# LOC_Os03g51000 (3,4-dihydroxy-2-butanone kinase, putative, expressed), Oryza sativa

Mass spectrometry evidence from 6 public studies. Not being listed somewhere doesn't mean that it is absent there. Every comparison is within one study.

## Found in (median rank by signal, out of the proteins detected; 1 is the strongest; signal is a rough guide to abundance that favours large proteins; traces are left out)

- leaf (Oryza sativa with Magnaporthe oryzae); rank 800 of 2300 (1 study)
- cultured cells; rank 830 of 1900 (1 study)
- shoot (Oryza sativa with Rhizoctonia solani); rank 1400 of 4300 (1 study)
- leaf; rank 1700 of 6200 (3 studies, 1100 to 3600)
- anther; rank 930 of 1600 (1 study)
- shoot; rank 1600 of 4300 (1 study)

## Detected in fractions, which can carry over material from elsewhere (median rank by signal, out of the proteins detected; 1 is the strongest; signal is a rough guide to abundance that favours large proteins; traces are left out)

- shoot, extracellular vesicles; rank 910 of 3900 (1 study)
- shoot, extracellular vesicles (Oryza sativa with Rhizoctonia solani); rank 900 of 3300 (1 study)